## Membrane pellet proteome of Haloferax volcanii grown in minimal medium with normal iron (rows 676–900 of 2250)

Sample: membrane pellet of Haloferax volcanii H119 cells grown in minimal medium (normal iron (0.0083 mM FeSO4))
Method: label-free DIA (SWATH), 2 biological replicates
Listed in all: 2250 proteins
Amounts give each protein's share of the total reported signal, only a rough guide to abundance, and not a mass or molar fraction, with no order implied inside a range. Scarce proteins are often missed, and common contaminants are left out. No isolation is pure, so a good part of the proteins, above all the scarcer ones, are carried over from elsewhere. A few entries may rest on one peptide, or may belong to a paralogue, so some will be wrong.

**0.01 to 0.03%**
acd5 (acyl-CoA dehydrogenase); aceB2 (bifunctional malyl-CoA synthase / malyl-CoA thioesterase); acs1 (acyl-CoA synthetase); acs4 (acyl-CoA synthetase); agl5 (Low-salt glycan biosynthesis hexosyltransferase Agl5); agl8 (Low-salt glycan biosynthesis protein Agl8); amzA (archaemetzincin); apbC1 (Fe-S cluster carrier protein ApbC); arcS (Archaeosine synthase); arf1 (peptide chain release factor aRF-1); aroD1 (3-dehydroquinate dehydratase); aroK (shikimate kinase, archaeal-type); aroQ (chorismate mutase); aubA (probable ribonuclease FAU-1); bcp1 (peroxiredoxin); cbiA (cobyrinate a,c-diamide synthase); cetZ2 (Tubulin-like protein CetZ2).
citB2 (aconitate hydratase); cofE (coenzyme F420:L-glutamate ligase); cpx (P-type transport ATPase (probable substrate copper/metal cation); cre2 (creatininase domain protein); cxp (metal-dependent carboxypeptidase); cysK2 (cysteine synthase); cysS (cysteine--tRNA ligase); dnaJ (molecular chaperone DnaJ); dppA8 (ABC-type transport system periplasmic substrate-binding protein (probable substrate dipeptide/oligopeptide); dppB1 (ABC-type transport system permease protein (probable substrate dipeptide/oligopeptide); dppC16 (ABC-type transport system permease protein (probable substrate dipeptide/oligopeptide); dppC2 (ABC-type transport system permease protein (probable substrate dipeptide/oligopeptide); engB (probable GTP-binding protein EngB); etfA1 (electron transfer flavoprotein alpha subunit); fadA4 (enoyl-CoA hydratase); fadM2 (proline dehydrogenase); ftsZ2 (Cell division protein FtsZ 2).
gltP2 (SDF family transport protein (probable substrate glutamate/aspartate); gltS (glutamate--tRNA(Glu/Gln)ligase); gyrB (DNA gyrase subunit B); hemC (hydroxymethylbilane synthase (porphobilinogen deaminase); hflX (ribosome-associating GTPase HflX); hisD (histidinol dehydrogenase); hmgA (3-hydroxy-3-methylglutaryl-coenzyme A reductase); hsp20E (Hsp20-type molecular chaperone); htpX3 (HtpX-like protease); HVO_0052 (probable Kef-type transport system accessory protein); HVO_0083 (GlnK-type ammonia transport regulator); HVO_0129 (DUF307 family protein); HVO_0179 (Lrp/AsnC family transcription regulator / TrkA domain protein); HVO_0215 (iron-sulfur protein (4Fe-4S)); HVO_0228 (ParA domain protein); HVO_0232 (Uncharacterized protein); HVO_0255 (polyamine aminopropyltransferase).
HVO_0390 (PUA domain protein); HVO_0424 (ABCE1 family ribosome recycling factor); HVO_0425 (glyoxalase domain protein (homolog to catechol-2,3-dioxygenase)); HVO_0431 (HAD superfamily hydrolase); HVO_0453 (Uncharacterized protein); HVO_0611 (DUF112 family protein); HVO_0612 (UspA domain protein); HVO_0648 (DUF2070 family protein); HVO_0683 (Uncharacterized protein); HVO_0810 (TVP38/TMEM64 family protein); HVO_0826 (peptidase M42 family protein); HVO_0829 (peptidase S9 family protein); HVO_0845 (DUF7319 domain-containing protein); HVO_0882 (DUF373 family protein); HVO_0909 (Cox cluster protein); HVO_0917 (DoxX domain protein); HVO_0962 (HTH domain protein).
HVO_1008 (GFO family oxidoreductase); HVO_1087 (UspA domain protein); HVO_1209 (HTH domain protein); HVO_1242 (Tat pathway signal protein); HVO_1249 (DUF54 family protein); HVO_1256 (DUF58 domain-containing protein); HVO_1258 (Uncharacterized protein); HVO_1260 (von Willebrand factor type A domain protein); HVO_1261 (Aerotolerance regulator N-terminal domain-containing protein); HVO_1263 (DUF304 domain protein); HVO_1264 (DUF304 domain protein); HVO_1282 (PtpS family protein); HVO_1290 (metal-dependent hydrolase domain protein); HVO_1340 (probable glycosyltransferase, type 1); HVO_1358 (receiver box response regulator); HVO_1395 (M20 family amidohydrolase (homolog to indole-3-acetyl-aspartate hydrolase)); HVO_1459 (ThuA family protein).
HVO_1479 (TIGR03663 family protein); HVO_1536 (phosphoglycolate phosphatase); HVO_1542 (DUF7973 domain-containing protein); HVO_1568 (alpha/beta hydrolase fold protein); HVO_1576 (GalE family epimerase/dehydratase); HVO_1588 (cupin 2 barrel domain protein); HVO_1597 (Transcriptional initiation protein Tat); HVO_1615 (ribonuclease H domain protein); HVO_1691 (PRC domain protein); HVO_1697 (FAD-dependent oxidoreductase (GlcD/DLD_GlcF/GlpC domain fusion protein)); HVO_1698 (CBS/parB domain protein); HVO_1699 (pyridoxal phosphate-dependent aminotransferase (homolog to histidinol-phosphate aminotransferase / aspartate aminotransferase)); HVO_1820 (UspA domain protein); HVO_1822 (UspA domain protein); HVO_1823 (UspA domain protein); HVO_1824 (DHH/RecJ family phosphoesterase); HVO_1859 (UPF0104 family protein).
HVO_1863 (DUF7123 domain-containing protein); HVO_1868 (Uncharacterized protein); HVO_1874 (probable oxidoreductase (aldo-keto reductase family protein)); HVO_1925 (probable GTP-binding protein); HVO_1926 (SIMPL domain protein); HVO_1945 (DUF7096 domain-containing protein); HVO_1973 (Uncharacterized protein); HVO_1988 (GATase domain protein); HVO_2020 (DUF502 family protein); HVO_2069 (RND superfamily permease); HVO_2084 (ABC-type transport system permease protein (probable substrate macrolides)); HVO_2130 (IclR family transcription regulator); HVO_2165 (ABC-type transport system permease protein); HVO_2167 (DUF4350 domain protein); HVO_2169 (DUF7982 domain-containing protein); HVO_2173 (DUF1616 family protein); HVO_2180 (ABC-type transport system permease protein).
HVO_2187 (TIGR01210 family protein); HVO_2190 (gluconate permease); HVO_2228 (PHP domain protein); HVO_2250 (HGPRTase-like protein 2); HVO_2266 (Uncharacterized protein); HVO_2267 (Uncharacterized protein); HVO_2324 (SSSF family transport protein); HVO_2335 (DUF1405 family protein); HVO_2337 (UspA domain protein); HVO_2447A (Uncharacterized protein); HVO_2483 (amidohydrolase domain protein); HVO_2501 (alpha/beta hydrolase fold protein); HVO_2513 (DUF456 domain-containing protein); HVO_2519 (DUF7115 domain-containing protein); HVO_2607 (PQQ repeat protein); HVO_2617 (TrkA-C domain protein); HVO_2630 (CopG family transcriptional regulator).
HVO_2638 (homolog to dipeptide epimerase); HVO_2665 (HpcH/HpaI aldolase family protein); HVO_2684 (UspA domain protein); HVO_2759 (peptidase M42 family protein); HVO_2813 (RimK family protein); HVO_2869 (PadR family transcription regulator); HVO_2882 (DUF4013 family protein); HVO_3009 (UspA domain protein); HVO_A0084 (amidohydrolase domain protein); HVO_A0085 (Nucleoside transporter/FeoB GTPase Gate domain-containing protein); HVO_A0119 (cyclase family protein); HVO_A0121 (HTH-10 family transcription regulator); HVO_A0161 (TetR family transcription regulator); HVO_A0266 (IclR family transcription regulator); HVO_A0288 (probable oxidoreductase (short-chain dehydrogenase family)); HVO_A0301 (probable polysaccharide deacetylase); HVO_A0306 (pyridoxal phosphate-dependent aminotransferase).
HVO_A0388 (Lrp/AsnC family transcription regulator); HVO_A0458 (ParA domain protein); HVO_B0095 (UspA domain protein); HVO_B0101 (IclR family transcription regulator); HVO_B0130 (DUF296 family protein); HVO_B0287 (TRAM domain protein); HVO_B0375 (Spo0M family protein); HVO_C0067 (FAD-dependent oxidoreductase); ileS (isoleucine--tRNA ligase); leuS (leucine--tRNA ligase); livF3 (ABC-type transport system ATP-binding protein (probable substrate branched-chain amino acids); livF5 (ABC-type transport system ATP-binding protein (probable substrate branched-chain amino acids); livJ6 (ABC-type transport system periplasmic substrate-binding protein (probable substrate branched-chain amino acids); ltaE (threonine aldolase); lysS (lysine--tRNA ligase); mch (probable methenyltetrahydrofolate cyclohydrolase); metB1 (cystathionine synthase/lyase (cystathionine gamma-synthase, cystathionine gamma-lyase, cystathionine beta-lyase).
metY1 (O-acetylhomoserine aminocarboxypropyltransferase (methionine synthase); moaE (Probable molybdopterin synthase); moxR2 (AAA-type ATPase (MoxR subfamily); mptA (GTP cyclohydrolase MptA); mtaD (5-methylthioadenosine/S-adenosylhomocysteine deaminase); mvk (mevalonate kinase); nhaC2 (probable NhaC-type sodium/proton antiporter); nhaC3 (probable NhaC-type sodium/proton antiporter); oadhA1 (2-oxo-3-methylvalerate dehydrogenase E1 component alpha subunit); pan1 (Proteasome-activating nucleotidase 1); parA3 (ParA domain protein); pat2 (GNAT family acetyltransferase Pat2); pccB2 (propionyl-CoA carboxylase carboxyltransferase component); pchA2 (ion channel pore / TrkA domain protein); pcrB1 ((S)-3-O-geranylgeranylglyceryl phosphate synthase 1); pduO (ATP:cob(I)alamin adenosyltransferase); pelA (mRNA surveillance protein pelota).
pepB1 (aminopeptidase (homolog to leucyl aminopeptidase / aminopeptidase T); pepF (oligoendopeptidase PepF); pfkB (1-phosphofructokinase); pgi (glucose-6-phosphate isomerase); phoU2 (PhoU domain protein); pibD (prepilin/prearchaellin peptidase); pilB3 (type IV pilus biogenesis complex ATPase subunit); pmm3 (phosphohexomutase (phosphoglucomutase / phosphomannomutase); pncB (nicotinate phosphoribosyltransferase); polD2 (DNA-directed DNA polymerase D large subunit); proB (glutamate 5-kinase); prsA (ribose-phosphate pyrophosphokinase); purB (adenylosuccinate lyase); purF (amidophosphoribosyltransferase); pyrB (aspartate carbamoyltransferase catalytic subunit); qor1 (NADPH:quinone reductase); rad50 (DNA double-strand break repair Rad50 ATPase).
rlmE (23S rRNA (uridine-2'-O-) methyltransferase); rmeS (type I site-specific deoxyribonuclease subunit RmeS); rnp2 (ribonuclease P protein component 2); rpa1 (replication protein A); rpap1 (rpa-associated protein); tatCt (Sec-independent protein translocase protein TatCt); tbp3 (TATA-binding transcription initiation factor); thrC2 (threonine synthase); top6A (DNA topoisomerase 6 subunit A); traB (TraB family protein); trmB1 (TrmB family transcription regulator); tsgA8 (ABC-type transport system periplasmic substrate-binding protein (probable substrate sugar); tsgD11 (ABC-type transport system ATP-binding protein (probable substrate sugar); tsgD3 (ABC-type transport system ATP-binding protein (probable substrate sugar); tsgD4 (ABC-type transport system ATP-binding protein (probable substrate sugar); udp1 (uridine phosphorylase); ugpC (ABC-type transport system ATP-binding protein (probable substrate glycerol-3-phosphate).
upp (uracil phosphoribosyltransferase); uvrA (UvrABC system protein A); uvrD (repair helicase UvrD); valS (valine--tRNA ligase).